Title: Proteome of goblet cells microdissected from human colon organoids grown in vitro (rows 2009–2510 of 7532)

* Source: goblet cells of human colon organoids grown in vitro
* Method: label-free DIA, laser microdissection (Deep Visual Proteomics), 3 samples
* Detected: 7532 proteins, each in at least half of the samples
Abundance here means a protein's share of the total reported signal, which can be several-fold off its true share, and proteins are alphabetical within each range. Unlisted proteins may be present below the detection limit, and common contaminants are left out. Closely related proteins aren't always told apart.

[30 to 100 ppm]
AAAS (Aladin); ABLIM1 (Actin-binding LIM protein 1); ABR (Active breakpoint cluster region-related protein); ACAD10 (Acyl-CoA dehydrogenase family member 10); ACOT11 (Acyl-coenzyme A thioesterase 11); ACOT9 (Acyl-coenzyme A thioesterase 9, mitochondrial); ACSF2 (Medium-chain acyl-CoA ligase ACSF2, mitochondrial); ACSF3 (Malonate--CoA ligase ACSF3, mitochondrial); ACSS1 (Acetyl-coenzyme A synthetase 2-like, mitochondrial); ACTA1 (Actin, alpha skeletal muscle); ACTBL2 (Beta-actin-like protein 2); ADAM9 (Disintegrin and metalloproteinase domain-containing protein 9); ADPRS (ADP-ribosylhydrolase ARH3); AGFG1 (Arf-GAP domain and FG repeat-containing protein 1).
AGK (Acylglycerol kinase, mitochondrial); AGPAT5 (1-acyl-sn-glycerol-3-phosphate acyltransferase epsilon); AHDC1 (Transcription factor Gibbin); AIP (AH receptor-interacting protein); AK1 (Adenylate kinase isoenzyme 1); ALG1 (Chitobiosyldiphosphodolichol beta-mannosyltransferase); ALG5 (Dolichyl-phosphate beta-glucosyltransferase); AMPD2 (AMP deaminase 2); ANKRD22 (Ankyrin repeat domain-containing protein 22); AP1G2 (AP-1 complex subunit gamma-like 2); APP (Amyloid-beta precursor protein); APPL1 (DCC-interacting protein 13-alpha); AQR (RNA helicase aquarius); ARFGAP3 (ADP-ribosylation factor GTPase-activating protein 3).
ARFIP2 (Arfaptin-2); ARHGEF10L (Rho guanine nucleotide exchange factor 10-like protein); ARHGEF16 (Rho guanine nucleotide exchange factor 16); ARHGEF7 (Rho guanine nucleotide exchange factor 7); ARL2 (ADP-ribosylation factor-like protein 2); ARL8B (ADP-ribosylation factor-like protein 8B); ARPC5L (Actin-related protein 2/3 complex subunit 5-like protein); ARPIN (Arpin); ARPP19 (cAMP-regulated phosphoprotein 19); ARSL (Arylsulfatase L); ASCC2 (Activating signal cointegrator 1 complex subunit 2); ASCC3 (Activating signal cointegrator 1 complex subunit 3); ASF1A (Histone chaperone ASF1A); ATL3 (Atlastin-3).
ATP13A1 (Endoplasmic reticulum transmembrane helix translocase); ATP5MK (ATP synthase F(0) complex subunit k, mitochondrial); ATP6V0A1 (V-type proton ATPase 116 kDa subunit a 1); ATP6V1H (V-type proton ATPase subunit H); ATP8B1 (Phospholipid-transporting ATPase IC); ATXN10 (Ataxin-10); AUH (Methylglutaconyl-CoA hydratase, mitochondrial); AZGP1 (Zinc-alpha-2-glycoprotein); B2M (Beta-2-microglobulin); BCAS1 (Breast carcinoma-amplified sequence 1); BCAT2 (Branched-chain-amino-acid aminotransferase, mitochondrial); BCCIP (BRCA2 and CDKN1A-interacting protein); BCL10 (B-cell lymphoma/leukemia 10); BDH2 (Dehydrogenase/reductase SDR family member 6).
BIN1 (Myc box-dependent-interacting protein 1); BLMH (Bleomycin hydrolase); BLOC1S3 (Biogenesis of lysosome-related organelles complex 1 subunit 3); BNIP1 (Vesicle transport protein SEC20); BRCC3 (Lys-63-specific deubiquitinase BRCC36); BRIX1 (Ribosome biogenesis protein BRX1 homolog); C11orf54 (Ester hydrolase C11orf54); C1QB (Complement C1q subcomponent subunit B); C4A (Complement C4-A); CA8 (Carbonic anhydrase-related protein); CAPN5 (Calpain-5); CARM1 (Histone-arginine methyltransferase CARM1); CBS (Cystathionine beta-synthase); CBX1 (Chromobox protein homolog 1).
CCDC12 (Coiled-coil domain-containing protein 12); CCDC88B (Coiled-coil domain-containing protein 88B); CD47 (Leukocyte surface antigen CD47); CDC42BPB (Serine/threonine-protein kinase MRCK beta); CDC73 (Parafibromin); CDH3 (Cadherin-3); CDS2 (Phosphatidate cytidylyltransferase 2); CEPT1 (Choline/ethanolaminephosphotransferase 1); CERS6 (Ceramide synthase 6); CETN2 (Centrin-2); CHCHD6 (MICOS complex subunit MIC25); CHID1 (Chitinase domain-containing protein 1); CHLSN (Protein cholesin); CHMP3 (Charged multivesicular body protein 3).
CHMP4A (Charged multivesicular body protein 4a); CHMP4C (Charged multivesicular body protein 4c); CHORDC1 (Cysteine and histidine-rich domain-containing protein 1); CIAO1 (Probable cytosolic iron-sulfur protein assembly protein CIAO1); CIB1 (Calcium and integrin-binding protein 1); CKAP5 (Cytoskeleton-associated protein 5); CLIP1 (CAP-Gly domain-containing linker protein 1); CLPX (ATP-dependent clpX-like chaperone, mitochondrial); CMTM4 (CKLF-like MARVEL transmembrane domain-containing protein 4); CNOT3 (CCR4-NOT transcription complex subunit 3); COG4 (Conserved oligomeric Golgi complex subunit 4); COG6 (Conserved oligomeric Golgi complex subunit 6); COL14A1 (Collagen alpha-1(XIV) chain); COL6A2 (Collagen alpha-2(VI) chain).
COPS2 (COP9 signalosome complex subunit 2); COPS5 (COP9 signalosome complex subunit 5); COQ8A (Atypical kinase COQ8A, mitochondrial); COX20 (Cytochrome c oxidase assembly protein COX20, mitochondrial); CPS1 (Carbamoyl-phosphate synthase [ammonia], mitochondrial); CRAT (Carnitine O-acetyltransferase); CREB1 (Cyclic AMP-responsive element-binding protein 1); CRNKL1 (Crooked neck-like protein 1); CROCC (Rootletin); CSK (Tyrosine-protein kinase CSK); CSTF1 (Cleavage stimulation factor subunit 1); CTSB (Cathepsin B); CUL1 (Cullin-1); CUL4B (Cullin-4B).
CYP2S1 (Cytochrome P450 2S1); DBNL (Drebrin-like protein); DDAH2 (Putative hydrolase DDAH2); DDR1 (Epithelial discoidin domain-containing receptor 1); DDX47 (Probable ATP-dependent RNA helicase DDX47); DGLUCY (D-glutamate cyclase, mitochondrial); DHRS4 (Dehydrogenase/reductase SDR family member 4); DIS3 (Exosome complex exonuclease RRP44); DNAAF5 (Dynein axonemal assembly factor 5); DNAH8 (Dynein axonemal heavy chain 8); DNAJA3 (DnaJ homolog subfamily A member 3, mitochondrial); DNAJC9 (DnaJ homolog subfamily C member 9); DNM3 (Dynamin-3); DOCK7 (Dedicator of cytokinesis protein 7).
DOP1B (Protein DOP1B); DR1 (Protein Dr1); DUSP23 (Dual specificity protein phosphatase 23); EDC3 (Enhancer of mRNA-decapping protein 3); EDC4 (Enhancer of mRNA-decapping protein 4); EEA1 (Early endosome antigen 1); EHHADH (Peroxisomal bifunctional enzyme); EIF2AK2 (Interferon-induced, double-stranded RNA-activated protein kinase); EIF2B2 (Translation initiation factor eIF2B subunit beta); EIF2B3 (Translation initiation factor eIF2B subunit gamma); EIF2B4 (Translation initiation factor eIF2B subunit delta); EIF4EBP1 (Eukaryotic translation initiation factor 4E-binding protein 1); ELAC2 (Zinc phosphodiesterase ELAC protein 2); ELAPOR1 (Endosome/lysosome-associated apoptosis and autophagy regulator 1).
ELOB (Elongin-B); EMC8 (ER membrane protein complex subunit 8); EMILIN1 (EMILIN-1); ENAH (Protein enabled homolog); ENDOD1 (Endonuclease domain-containing 1 protein); ENDOG (Endonuclease G, mitochondrial); ENDOU (Uridylate-specific endoribonuclease); ENO2 (Gamma-enolase); ENY2 (Transcription and mRNA export factor ENY2); EPB41L1 (Band 4.1-like protein 1); EPHX1 (Epoxide hydrolase 1); EPS15 (Epidermal growth factor receptor substrate 15); EPS8 (Epidermal growth factor receptor kinase substrate 8); ERBB2 (Receptor tyrosine-protein kinase erbB-2).
ERG28 (Ergosterol biosynthetic protein 28 homolog); ETFDH (Electron transfer flavoprotein-ubiquinone oxidoreductase, mitochondrial); EXOC2 (Exocyst complex component 2); FADD (FAS-associated death domain protein); FAHD1 (Oxaloacetate tautomerase FAHD1, mitochondrial); FAM3D (Protein FAM3D); FASTKD5 (FAST kinase domain-containing protein 5, mitochondrial); FGFBP1 (Fibroblast growth factor-binding protein 1); FKBP8 (Peptidyl-prolyl cis-trans isomerase FKBP8); FLNC (Filamin-C); FNBP1L (Formin-binding protein 1-like); FOXRED1 (FAD-dependent oxidoreductase domain-containing protein 1); FTL (Ferritin light chain); FUT8 (Alpha-(1,6)-fucosyltransferase).
GADD45GIP1 (Large ribosomal subunit protein mL64); GALK2 (N-acetylgalactosamine kinase); GALNT3 (Polypeptide N-acetylgalactosaminyltransferase 3); GATAD2A (Transcriptional repressor p66-alpha); GCLC (Glutamate--cysteine ligase catalytic subunit); GDI1 (Rab GDP dissociation inhibitor alpha); GEMIN5 (Gem-associated protein 5); GGA1 (ADP-ribosylation factor-binding protein GGA1); GHITM (Growth hormone-inducible transmembrane protein); GIGYF2 (GRB10-interacting GYF protein 2); GIT1 (ARF GTPase-activating protein GIT1); GLRX (Glutaredoxin-1); GM2A (Ganglioside GM2 activator); GMPPA (Mannose-1-phosphate guanylyltransferase regulatory subunit alpha).
GNAQ (Guanine nucleotide-binding protein G(q) subunit alpha); GNB2 (Guanine nucleotide-binding protein G(I)/G(S)/G(T) subunit beta-2); GNG7 (Guanine nucleotide-binding protein G(I)/G(S)/G(O) subunit gamma-7); GNPDA1 (Glucosamine-6-phosphate deaminase 1); GOLGA2 (Golgin subfamily A member 2); GOLGA4 (Golgin subfamily A member 4); GOLIM4 (Golgi integral membrane protein 4); GPT2 (Alanine aminotransferase 2); GPX4 (Phospholipid hydroperoxide glutathione peroxidase GPX4); GRIPAP1 (GRIP1-associated protein 1); GRWD1 (Glutamate-rich WD repeat-containing protein 1); GSDMD (Gasdermin-D); GTF2F1 (General transcription factor IIF subunit 1); GTF2F2 (General transcription factor IIF subunit 2).
HID1 (Protein HID1); HLA-G (HLA class I histocompatibility antigen, alpha chain G); HMOX2 (Heme oxygenase 2); HNF4A (Hepatocyte nuclear factor 4-alpha); HNMT (Histamine N-methyltransferase); HNRNPLL (Heterogeneous nuclear ribonucleoprotein L-like); HOOK1 (Protein Hook homolog 1); HSD17B11 (Estradiol 17-beta-dehydrogenase 11); HSD17B7 (3-keto-steroid reductase/17-beta-hydroxysteroid dehydrogenase 7); HSPA14 (Heat shock 70 kDa protein 14); HYPK (Huntingtin-interacting protein K); IBA57 (Iron-sulfur cluster assembly factor IBA57, mitochondrial); ILK (Scaffold protein ILK); IMPA2 (Inositol monophosphatase 2).
IMUP (Immortalization up-regulated protein); ITM2C (Integral membrane protein 2C); ITPRID2 (Protein ITPRID2); KDM1A (Lysine-specific histone demethylase 1A); KDM3B (Lysine-specific demethylase 3B); KIF13B (Kinesin-like protein KIF13B); KIF2A (Kinesin-like protein KIF2A); KLC1 (Kinesin light chain 1); KLK10 (Kallikrein-10); LAMTOR5 (Ragulator complex protein LAMTOR5); LARP4B (La-related protein 4B); LGALS7 (Galectin-7); LPCAT2 (Lysophosphatidylcholine acyltransferase 2); LRPAP1 (Alpha-2-macroglobulin receptor-associated protein).
LRRC1 (Leucine-rich repeat-containing protein 1); LRRC40 (Leucine-rich repeat-containing protein 40); LRSAM1 (E3 ubiquitin-protein ligase LRSAM1); LSM14A (Protein LSM14 homolog A); LUC7L2 (Putative RNA-binding protein Luc7-like 2); LYPLAL1 (Lysophospholipase-like protein 1); MACROD1 (ADP-ribose glycohydrolase MACROD1); MAD2L1 (Mitotic spindle assembly checkpoint protein MAD2A); MAIP1 (m-AAA protease-interacting protein 1, mitochondrial); MAN2A1 (Alpha-mannosidase 2); MAP2K2 (Dual specificity mitogen-activated protein kinase kinase 2); MAP2K3 (Dual specificity mitogen-activated protein kinase kinase 3); MAPK14 (Mitogen-activated protein kinase 14); MAPRE3 (Microtubule-associated protein RP/EB family member 3).
MARK2 (Serine/threonine-protein kinase MARK2); MAVS (Mitochondrial antiviral-signaling protein); MBNL1 (Muscleblind-like protein 1); MFAP4 (Microfibril-associated glycoprotein 4); MGST3 (Glutathione S-transferase 3, mitochondrial); MIA2 (Melanoma inhibitory activity protein 2); MPI (Mannose-6-phosphate isomerase); MRE11 (Double-strand break repair protein MRE11); MRPL1 (Large ribosomal subunit protein uL1m); MRPL11 (Large ribosomal subunit protein uL11m); MRPL13 (Large ribosomal subunit protein uL13m); MRPL15 (Large ribosomal subunit protein uL15m); MRPL17 (Large ribosomal subunit protein bL17m); MRPL18 (Large ribosomal subunit protein uL18m).
MRPL39 (Large ribosomal subunit protein mL39); MRPL4 (Large ribosomal subunit protein uL4m); MRPL45 (Large ribosomal subunit protein mL45); MRPL46 (Large ribosomal subunit protein mL46); MRPL50 (Large ribosomal subunit protein mL50); MRPL9 (Large ribosomal subunit protein bL9m); MRPS18B (Small ribosomal subunit protein mS40); MRPS25 (Small ribosomal subunit protein mS25); MRPS35 (Small ribosomal subunit protein mS35); MRPS5 (Small ribosomal subunit protein uS5m); MRPS7 (Small ribosomal subunit protein uS7m); MSL1 (Male-specific lethal 1 homolog); MT-ND5 (NADH-ubiquinone oxidoreductase chain 5); MTMR11 (Myotubularin-related protein 11).
MTX2 (Metaxin-2); MUC1 (Mucin-1); MYG1 (MYG1 exonuclease); MYL6B (Myosin light chain 6B); NAA50 (N-alpha-acetyltransferase 50); NADSYN1 (Glutamine-dependent NAD(+) synthetase); NCBP1 (Nuclear cap-binding protein subunit 1); NCSTN (Nicastrin); NDRG3 (Protein NDRG3); NDUFA12 (NADH dehydrogenase [ubiquinone] 1 alpha subcomplex subunit 12); NDUFAF3 (NADH dehydrogenase [ubiquinone] 1 alpha subcomplex assembly factor 3); NEBL (Nebulette); NECAP2 (Adaptin ear-binding coat-associated protein 2); NECTIN1 (Nectin-1).
NEDD4L (E3 ubiquitin-protein ligase NEDD4-like); NELFB (Negative elongation factor B); NELFE (Negative elongation factor E); NFKB1 (Nuclear factor NF-kappa-B p105 subunit); NHLRC2 (NHL repeat-containing protein 2); NHP2 (H/ACA ribonucleoprotein complex subunit 2); NMD3 (60S ribosomal export protein NMD3); NOG (Noggin); NOP16 (Nucleolar protein 16); NOSIP (Nitric oxide synthase-interacting protein); NPM3 (Nucleoplasmin-3); NT5C3A (Cytosolic 5'-nucleotidase 3A); NT5DC2 (5'-nucleotidase domain-containing protein 2); NUDT16 (U8 snoRNA-decapping enzyme).
NUP133 (Nuclear pore complex protein Nup133); NUP153 (Nuclear pore complex protein Nup153); NUP35 (Nucleoporin NUP35); NUP43 (Nucleoporin Nup43); NUP54 (Nucleoporin p54); NUP85 (Nuclear pore complex protein Nup85); NUP88 (Nuclear pore complex protein Nup88); OCIAD2 (OCIA domain-containing protein 2); OGT (UDP-N-acetylglucosamine--peptide N-acetylglucosaminyltransferase 110 kDa subunit); OS9 (Protein OS-9); PAF1 (RNA polymerase II-associated factor 1 homolog); PAIP1 (Polyadenylate-binding protein-interacting protein 1); PAK4 (Serine/threonine-protein kinase PAK 4); PALLD (Palladin).
PAM (Peptidyl-glycine alpha-amidating monooxygenase); PARVA (Alpha-parvin); PATL1 (Protein PAT1 homolog 1); PBDC1 (Protein PBDC1); PCNT (Pericentrin); PDCD11 (Protein RRP5 homolog); PDS5A (Sister chromatid cohesion protein PDS5 homolog A); PES1 (Pescadillo homolog); PFKFB4 (6-phosphofructo-2-kinase/fructose-2,6-bisphosphatase 4); PGP (Glycerol-3-phosphate phosphatase); PHPT1 (14 kDa phosphohistidine phosphatase); PIGS (GPI-anchor transamidase component PIGS); PIK3C2A (Phosphatidylinositol 4-phosphate 3-kinase C2 domain-containing subunit alpha); PITHD1 (PITH domain-containing protein 1).
PLEKHJ1 (Pleckstrin homology domain-containing family J member 1); PLPBP (Pyridoxal phosphate homeostasis protein); POLDIP2 (Polymerase delta-interacting protein 2); POLR2A (DNA-directed RNA polymerase II subunit RPB1); POLR2E (DNA-directed RNA polymerases I, II, and III subunit RPABC1); POLR2H (DNA-directed RNA polymerases I, II, and III subunit RPABC3); PON2 (Serum paraoxonase/arylesterase 2); POTEJ (POTE ankyrin domain family member J); PPAT (Amidophosphoribosyltransferase); PPFIBP2 (Liprin-beta-2); PPIG (Peptidyl-prolyl cis-trans isomerase G); PPIL1 (Peptidyl-prolyl cis-trans isomerase-like 1); PPL (Periplakin); PPP1R14B (Protein phosphatase 1 regulatory subunit 14B).
PPP2R5D (Serine/threonine-protein phosphatase 2A 56 kDa regulatory subunit delta isoform); PPP3R1 (Calcineurin subunit B type 1); PRC1 (Protein regulator of cytokinesis 1); PRKAB1 (5'-AMP-activated protein kinase subunit beta-1); PRKACA (cAMP-dependent protein kinase catalytic subunit alpha); PRKAG1 (5'-AMP-activated protein kinase subunit gamma-1); PRPF3 (U4/U6 small nuclear ribonucleoprotein Prp3); PRPF31 (U4/U6 small nuclear ribonucleoprotein Prp31); PRPF4 (U4/U6 small nuclear ribonucleoprotein Prp4); PRR15 (Proline-rich protein 15); PRRC1 (Protein PRRC1); PRRC2C (Protein PRRC2C); PSMB8 (Proteasome subunit beta type-8); PSMF1 (Proteasome inhibitor PI31 subunit).
PSMG2 (Proteasome assembly chaperone 2); PSPH (Phosphoserine phosphatase); PUM1 (Pumilio homolog 1); QPRT (Nicotinate-nucleotide pyrophosphorylase [carboxylating]); RAB27A (Ras-related protein Rab-27A); RABIF (Guanine nucleotide exchange factor MSS4); RALYL (RNA-binding Raly-like protein); RBM15 (RNA-binding protein 15); RBM17 (Splicing factor 45); RBM22 (Pre-mRNA-splicing factor RBM22); RDH13 (Retinol dehydrogenase 13); RDH14 (Retinol dehydrogenase 14); RELA (Transcription factor p65); REPS1 (RalBP1-associated Eps domain-containing protein 1).
RER1 (Protein RER1); RFC5 (Replication factor C subunit 5); RHEB (GTP-binding protein Rheb); RMDN1 (Regulator of microtubule dynamics protein 1); RMDN3 (Regulator of microtubule dynamics protein 3); RNF114 (E3 ubiquitin-protein ligase RNF114); RNF40 (E3 ubiquitin-protein ligase BRE1B); RP2 (Protein XRP2); RPH3A (Rabphilin-3A); RPIA (Ribose-5-phosphate isomerase); RPRD1A (Regulation of nuclear pre-mRNA domain-containing protein 1A); RPRD1B (Regulation of nuclear pre-mRNA domain-containing protein 1B); RPS29 (Small ribosomal subunit protein uS14); RRM1 (Ribonucleoside-diphosphate reductase large subunit).
RRP12 (RRP12-like protein); RTF1 (RNA polymerase-associated protein RTF1 homolog); S100A9 (Protein S100-A9); SART1 (U4/U6.U5 tri-snRNP-associated protein 1); SCFD1 (Sec1 family domain-containing protein 1); SCIN (Scinderin); SDCBP (Syntenin-1); SDF2L1 (Stromal cell-derived factor 2-like protein 1); SEC11C (Signal peptidase complex catalytic subunit SEC11C); SEC63 (Translocation protein SEC63 homolog); SELENOH (Selenoprotein H); SEMA4B (Semaphorin-4B); SEPHS1 (Selenide, water dikinase 1); SEPTIN8 (Septin-8).
SGPL1 (Sphingosine-1-phosphate lyase 1); SH3BP1 (SH3 domain-binding protein 1); SH3GLB1 (Endophilin-B1); SH3PXD2B (SH3 and PX domain-containing protein 2B); SIGMAR1 (Sigma non-opioid intracellular receptor 1); SKIC2 (Superkiller complex protein 2); SKIC8 (Superkiller complex protein 8); SLAIN2 (SLAIN motif-containing protein 2); SLC12A7 (Solute carrier family 12 member 7); SLC16A1 (Monocarboxylate transporter 1); SLC16A3 (Monocarboxylate transporter 4); SLC27A2 (Long-chain fatty acid transport protein 2); SLTM (SAFB-like transcription modulator); SMAP (Small acidic protein).
SMAP2 (Stromal membrane-associated protein 2); SMARCC1 (SWI/SNF complex subunit SMARCC1); SMARCE1 (SWI/SNF-related matrix-associated actin-dependent regulator of chromatin subfamily E member 1); SMC2 (Structural maintenance of chromosomes protein 2); SNTB1 (Beta-1-syntrophin); SNX1 (Sorting nexin-1); SNX12 (Sorting nexin-12); SNX5 (Sorting nexin-5); SNX9 (Sorting nexin-9); SOD3 (Extracellular superoxide dismutase [Cu-Zn]); SORBS3 (Vinexin); SORL1 (Sortilin-related receptor); SPDL1 (Protein Spindly); SPR (Sepiapterin reductase).
SQSTM1 (Sequestosome-1); SRP54 (Signal recognition particle subunit SRP54); SRP72 (Signal recognition particle subunit SRP72); SRPK1 (SRSF protein kinase 1); SRSF5 (Serine/arginine-rich splicing factor 5); SSH3 (Protein phosphatase Slingshot homolog 3); ST6GALNAC1 (Alpha-N-acetylgalactosaminide alpha-2,6-sialyltransferase 1); STAG2 (Cohesin subunit SA-2); STAMBP (STAM-binding protein); STAT3 (Signal transducer and activator of transcription 3); STAU1 (Double-stranded RNA-binding protein Staufen homolog 1); STBD1 (Starch-binding domain-containing protein 1); STK26 (Serine/threonine-protein kinase 26); STRN (Striatin).
STX12 (Syntaxin-12); STXBP6 (Syntaxin-binding protein 6); SULT2B1 (Sulfotransferase 2B1); SUMF2 (Inactive C-alpha-formylglycine-generating enzyme 2); SUN2 (SUN domain-containing protein 2); SUPT4H1 (Transcription elongation factor SPT4); SUPT6H (Transcription elongation factor SPT6); SURF6 (Surfeit locus protein 6); SYNE2 (Nesprin-2); SYNGR2 (Synaptogyrin-2); TANC1 (Protein TANC1); TBL1XR1 (F-box-like/WD repeat-containing protein TBL1XR1); TGM2 (Protein-glutamine gamma-glutamyltransferase 2); THOC2 (THO complex subunit 2).
THOC3 (THO complex subunit 3); THUMPD1 (THUMP domain-containing protein 1); THYN1 (Thymocyte nuclear protein 1); TIGAR (Fructose-2,6-bisphosphatase TIGAR); TIMM8A (Mitochondrial import inner membrane translocase subunit Tim8 A); TIMM9 (Mitochondrial import inner membrane translocase subunit Tim9); TIPRL (TIP41-like protein); TKFC (Triokinase/FMN cyclase); TLN2 (Talin-2); TMEM214 (Transmembrane protein 214); TMEM63A (Mechanosensitive cation channel TMEM63A); TMEM87A (Transmembrane protein 87A); TMEM87B (Transmembrane protein 87B); TMX3 (Protein disulfide-isomerase TMX3).
TOLLIP (Toll-interacting protein); TOM1L2 (TOM1-like protein 2); TOMM5 (Mitochondrial import receptor subunit TOM5 homolog); TOP2A (DNA topoisomerase 2-alpha); TP53I11 (Tumor protein p53-inducible protein 11); TP53RK (EKC/KEOPS complex subunit TP53RK); TPP1 (Tripeptidyl-peptidase 1); TRIM2 (Tripartite motif-containing protein 2); TRIP6 (Thyroid receptor-interacting protein 6); TRMT112 (Multifunctional methyltransferase subunit TRM112-like protein); TSC22D1 (TSC22 domain family protein 1); TSPO (Translocator protein); TUBGCP6 (Gamma-tubulin complex component 6); TWF2 (Twinfilin-2).
UBA3 (NEDD8-activating enzyme E1 catalytic subunit); UBA6 (Ubiquitin-like modifier-activating enzyme 6); UBE2E3 (Ubiquitin-conjugating enzyme E2 E3); UBE2V1 (Ubiquitin-conjugating enzyme E2 variant 1); UBE3A (Ubiquitin-protein ligase E3A); UBL4A (Ubiquitin-like protein 4A); UBXN1 (UBX domain-containing protein 1); UNC45A (Protein unc-45 homolog A); VAMP3 (Vesicle-associated membrane protein 3); VBP1 (Prefoldin subunit 3); VPS4A (Vacuolar protein sorting-associated protein 4A); VRK1 (Serine/threonine-protein kinase VRK1); VSNL1 (Visinin-like protein 1); VWA5A (von Willebrand factor A domain-containing protein 5A).
WASH3P/WASH2P (Putative WAS protein family homolog 3); WASL (Actin nucleation-promoting factor WASL); WDR12 (Ribosome biogenesis protein WDR12); WDR18 (WD repeat-containing protein 18); WDR75 (WD repeat-containing protein 75); WRNIP1 (ATPase WRNIP1); XPO4 (Exportin-4); XPO7 (Exportin-7); YLPM1 (YLP motif-containing protein 1); ZFR (Zinc finger RNA-binding protein); ZNRD2 (Protein ZNRD2); ZRANB2 (Zinc finger Ran-binding domain-containing protein 2).